# Mouse embryonic stem cells one day after withdrawal of the MEK inhibitor from 2iL, versus 2iL

Mouse E14Tg2a embryonic stem cells grown in 2iL were switched for one day to the same serum-free medium with CHIR99021 and LIF but without PD0325901, and compared with cells kept in 2iL. PD0325901 blocks MEK, so withdrawing it reactivates ERK signalling, which drives naïve pluripotent cells towards exit from the ground state.

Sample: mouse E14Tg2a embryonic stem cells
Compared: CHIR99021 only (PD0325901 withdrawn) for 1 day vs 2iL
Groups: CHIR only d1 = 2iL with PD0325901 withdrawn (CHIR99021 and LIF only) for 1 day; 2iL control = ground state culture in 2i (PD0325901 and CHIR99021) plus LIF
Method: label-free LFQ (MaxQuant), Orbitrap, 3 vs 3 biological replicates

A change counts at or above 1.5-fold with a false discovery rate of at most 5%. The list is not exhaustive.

Of 3996 proteins compared, 131 were higher and 137 lower in “CHIR only d1” than in “2iL control”.

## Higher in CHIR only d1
gene	fold_change
Pdk1	12-fold
Dnmt3b	6.9-fold
Dnmt3l	6.1-fold
Utf1	5.3-fold
Tns3	4.8-fold
Dnmt3a	4.4-fold
Anxa2	4.2-fold
Peg10	4.2-fold
Odc1	3.6-fold
Nedd8	3.2-fold
Arid1b	3.1-fold
Itpk1	2.8-fold
Slc29a1	2.7-fold
Smim26	2.6-fold
Akr1b8	2.5-fold
Ephx2	2.5-fold
Pak1	2.4-fold
Glul	2.4-fold
Lin28a	2.4-fold
Ankrd10	2.3-fold
Phf6	2.3-fold
Grb7	2.2-fold
Hmces	2.2-fold
L1td1	2.2-fold
Pnp	2.2-fold
Plec	2.1-fold
Fiz1	2-fold
Podxl	2-fold
Hikeshi	2-fold
Ddah1	2-fold
Gpa33	2-fold
Stmn2	2-fold
Smn1	2-fold
Apoe	2-fold
Cdca7	2-fold
Epcam	2-fold
Crip2	1.9-fold
Lmna	1.9-fold
Crmp1	1.9-fold
Rexo4	1.9-fold
Pkp2	1.9-fold
Wdr55	1.9-fold
Armc1	1.9-fold
Prps2	1.9-fold
Anxa5	1.9-fold
Slc7a3	1.9-fold
Dppa4	1.8-fold
Znf512	1.8-fold
Ndufb4	1.8-fold
Zdbf2	1.8-fold
Znf462	1.8-fold
Eras	1.8-fold
Ca2	1.8-fold
Znf451	1.8-fold
Fnbp1l	1.8-fold
Rbpj	1.8-fold
Mrgbp	1.8-fold
Crabp2	1.8-fold
Chchd2	1.8-fold
Rap1a	1.8-fold
Ina	1.7-fold
Rrp8	1.7-fold
Hus1	1.7-fold
Rala	1.7-fold
Cks1b	1.7-fold
Morc1	1.7-fold
Sfn	1.7-fold
Dus2	1.7-fold
Emb	1.7-fold
Aamp	1.7-fold
Cmss1	1.7-fold
Nr0b1	1.7-fold
Basp1	1.7-fold
Adat2	1.7-fold
Usp28	1.7-fold
Mtnd4	1.7-fold
Eps8	1.7-fold
Rhox5	1.7-fold
Capg	1.7-fold
Spin1	1.7-fold
Septin1	1.7-fold
Ubl5	1.6-fold
Nme4	1.6-fold
Lrp2	1.6-fold
Nfx1	1.6-fold
Ctsz	1.6-fold
Ubr7	1.6-fold
Ppp2r5a	1.6-fold
Erf	1.6-fold
Akr1b1	1.6-fold
Rbm5	1.6-fold
Klf5	1.6-fold
Crabp1	1.6-fold
Rex2	1.6-fold
Znrd2	1.6-fold
Rpl22l1	1.6-fold
Tomm5	1.6-fold
Cwc25	1.6-fold
Fblim1	1.6-fold
Thoc3	1.5-fold
Rbbp7	1.5-fold
Mmtag2	1.5-fold
Serpinb9b	1.5-fold
Pym1	1.5-fold
Nol7	1.5-fold
Palm3	1.5-fold
Nufip2	1.5-fold
Kdm4c	1.5-fold
Scrn2	1.5-fold
Tst	1.5-fold
Vim	1.5-fold
Eif2b1	1.5-fold
Sh3gl2	1.5-fold
Atad1	1.5-fold
Fbxo22	1.5-fold
Tcea3	1.5-fold
Prkcsh	1.5-fold
Aars2	1.5-fold
Hsd17b11	1.5-fold
Col18a1	1.5-fold

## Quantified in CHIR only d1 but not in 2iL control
symbol	replicates_detected
Prps1l1	3/3
Uqcr10	3/3
Myo5a	3/3
Utp23	3/3
Taf2	3/3
Enox1	3/3
Hddc2	3/3
Ncstn	3/3
Mrpl18	3/3
Ube2v1	3/3
Timm10	3/3

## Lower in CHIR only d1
symbol	fold_change
Calcoco2	8.6-fold
Bhmt	6.4-fold
Rnf213	5.3-fold
Dmgdh	4-fold
Ncam1	3.8-fold
Bcl2l14	3.8-fold
Gabarapl2	3.8-fold
Kit	3.1-fold
Oas1a	3-fold
Aurkc	2.9-fold
Lefty2	2.8-fold
Mme	2.7-fold
Ttc39b	2.5-fold
Ndufa6	2.5-fold
Map7	2.4-fold
Nanog	2.4-fold
Mtm1	2.3-fold
Man2a1	2.3-fold
Mfge8	2.3-fold
Sin3b	2.3-fold
Nid1	2.3-fold
Parl	2.3-fold
Mtmr12	2.2-fold
Apobec2	2.2-fold
Tmem41b	2.2-fold
Ppil3	2.1-fold
Tacc1	2.1-fold
Dppa3	2.1-fold
Rhpn2	2.1-fold
Fxr2	2-fold
Tdrp	2-fold
Ckb	2-fold
Rnf7	2-fold
Ptgfrn	2-fold
Gca	2-fold
Jam2	2-fold
Nfatc2ip	2-fold
P4ha1	2-fold
Ulk1	1.9-fold
Pck2	1.9-fold
Epb41l1	1.9-fold
Serpinb1a	1.9-fold
Ggt1	1.9-fold
Ak4	1.9-fold
Tubb3	1.9-fold
Asl	1.9-fold
Gss	1.9-fold
Tbc1d23	1.9-fold
Pank3	1.9-fold
Dazl	1.9-fold
Gdi1	1.8-fold
Eps15	1.8-fold
Rab5b	1.8-fold
Hsd17b14	1.8-fold
Tet2	1.8-fold
Septin8	1.8-fold
Lrpap1	1.8-fold
Nrf1	1.8-fold
Me1	1.7-fold
Akap1	1.7-fold
Kras	1.7-fold
Ftl1	1.7-fold
Hk1	1.7-fold
Brwd1	1.7-fold
Vamp8	1.7-fold
Iqgap3	1.7-fold
Arvcf	1.7-fold
Terf2	1.7-fold
Hip1	1.7-fold
Tes	1.7-fold
Itgav	1.7-fold
Eif4ebp1	1.7-fold
Elavl2/Elavl4	1.7-fold
Lnpep	1.7-fold
H2afy2	1.7-fold
Fryl	1.7-fold
Adgre5	1.7-fold
Pdxp	1.7-fold
Ckmt1	1.7-fold
Icam1	1.7-fold
Acsf2	1.7-fold
Prc1	1.7-fold
Msi1	1.7-fold
Igfbp2	1.7-fold
Capn1	1.7-fold
Wdr6	1.7-fold
Galnt2	1.7-fold
Galnt7	1.6-fold
Map1b	1.6-fold
Isoc2a	1.6-fold
Lima1	1.6-fold
Elmo2	1.6-fold
Znf516	1.6-fold
Pgm2	1.6-fold
Pip4k2c	1.6-fold
Cbfb	1.6-fold
Lamp2	1.6-fold
Relch	1.6-fold
Cul7	1.6-fold
Cdk17	1.6-fold
Tmem167a	1.6-fold
Alad	1.6-fold
Llgl2	1.6-fold
Phf11	1.6-fold
Gm17386	1.6-fold
Cd9	1.6-fold
Trappc11	1.6-fold
Cryz	1.6-fold
Wwc2	1.6-fold
Iqgap1	1.6-fold
Sh3bp1	1.5-fold
Slc2a3	1.5-fold
Ostf1	1.5-fold
Dock6	1.5-fold
Alpl	1.5-fold
Cmas	1.5-fold
Gna13	1.5-fold
Add3	1.5-fold
Atad2b	1.5-fold
Cd2bp2	1.5-fold
Tpm4	1.5-fold
Cald1	1.5-fold
Dppa5a	1.5-fold
Macroh2a1	1.5-fold
Nucks1	1.5-fold
Amt	1.5-fold
Kif13b	1.5-fold
Grk2	1.5-fold
Chmp7	1.5-fold
Rwdd1	1.5-fold
Iqcb1	1.5-fold
Ccdc43	1.5-fold

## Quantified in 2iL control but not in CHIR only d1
gene_name	replicates_detected
Xlr3c/Xlr3b/Xlr3a	3/3
Prdm16	3/3
Ndufa3	3/3
Npc1	3/3
Iqgap2	3/3

Within a day, the de novo methyltransferases DNMT3A, DNMT3B and DNMT3L and the transcription factor UTF1 rise several-fold. The naïve markers NANOG and DPPA3 fall, as do BHMT and DMGDH, two enzymes of betaine and dimethylglycine metabolism. These are among the early responses to renewed ERK activity.